Title: Caveolin-1 immunoprecipitation versus IgG control from mouse cardiomyocytes

Caveolin-1 is a scaffolding protein that shapes caveolae, small flask-shaped invaginations of the plasma membrane. It is abundant in endothelial cells and fibroblasts, and it has also been reported in cardiomyocytes, where the muscle-specific Caveolin-3 usually dominates. Mouse cardiomyocyte samples were immunoprecipitated with an anti-Caveolin-1 antibody or with non-specific IgG as a background control.

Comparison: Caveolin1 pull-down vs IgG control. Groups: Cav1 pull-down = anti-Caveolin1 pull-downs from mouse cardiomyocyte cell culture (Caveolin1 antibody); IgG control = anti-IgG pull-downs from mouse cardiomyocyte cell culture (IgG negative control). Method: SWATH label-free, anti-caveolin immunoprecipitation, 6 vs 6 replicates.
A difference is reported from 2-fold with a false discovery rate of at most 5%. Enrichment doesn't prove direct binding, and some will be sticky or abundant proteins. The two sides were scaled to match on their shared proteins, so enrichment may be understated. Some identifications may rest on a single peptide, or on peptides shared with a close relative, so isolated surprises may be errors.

Of 148 proteins tested, 10 were enriched.

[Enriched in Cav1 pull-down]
Aqp1, Aquaporin-1; 19-fold, 6/6 agree, q=1e-05
Cav1, Caveolin-1; 15-fold, 6/6 agree, q=4e-06
Cavin2, Caveolae-associated protein 2; 8.7-fold, 6/6 agree, q=5e-06
Cavin1, Caveolae-associated protein 1; 6.5-fold, 6/6 agree, q=8e-07
Cav2, Caveolin-2; 4.8-fold, 6/6 agree, q=1e-05
Myh9, Myosin-9; 4.5-fold, 6/6 agree, q=2e-06
Cd36, Platelet glycoprotein 4; 3.9-fold, 6/6 agree, q=2e-05
Entpd1, Ectonucleoside triphosphate diphosphohydrolase 1; 2.6-fold, 5/6 agree, q=0.03
Cdh13, Cadherin-13; 2.3-fold, 6/6 agree, q=0.02
Ryr2, Ryanodine receptor 2; 2.2-fold, 6/6 agree, q=0.002

The bait co-enriches with Caveolin-2, Cavin-1 and Cavin-2, which are core components of the caveolar coat. Aquaporin-1 and cadherin-13 are typically endothelial, so non-myocyte cells in the preparation may contribute part of this interactome.